## mcpB – Methyl-accepting chemotaxis protein McpB, Bacillus subtilis

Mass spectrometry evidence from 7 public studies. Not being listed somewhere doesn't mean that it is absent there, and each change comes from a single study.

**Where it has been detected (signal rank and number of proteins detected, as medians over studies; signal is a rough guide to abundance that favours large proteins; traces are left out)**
pellicle biofilm; rank 270 of 2500 (1 study)
cultured cells; rank 530 of 1700 (6 studies, 170 to 950)

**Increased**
transition phase vs late exponential phase, wild type [Bacillus subtilis 168 cells grown in LB]: 1.8-fold (n=4)

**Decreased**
3% ethanol (60 min) vs untreated [Bacillus subtilis PY79 wild-type cells]: 1.6-fold (n=3)
3% ethanol (60 min) vs untreated, in stressosome deletion strain [Bacillus subtilis PY79 cells with clean deletion of rsbRA-rsbS and all other stressosome components]: 2.5-fold (n=3)
3% ethanol (60 min) vs untreated, in rsbRA/rsbS stop-codon strain [Bacillus subtilis PY79 cells with stop codons in rsbRA and rsbS and deletion of other stressosome components]: 4.2-fold (n=3)
ymcA deletion vs wild type, late exponential phase [Bacillus subtilis 168 cells grown in LB]: 3.1-fold (n=4)
20 h vs 8 h of biofilm growth [pellicle biofilm of Bacillus subtilis NCIB 3610]: 4.5-fold (n=3)
32 h vs 8 h of biofilm growth [pellicle biofilm of Bacillus subtilis NCIB 3610]: 6.7-fold (n=3)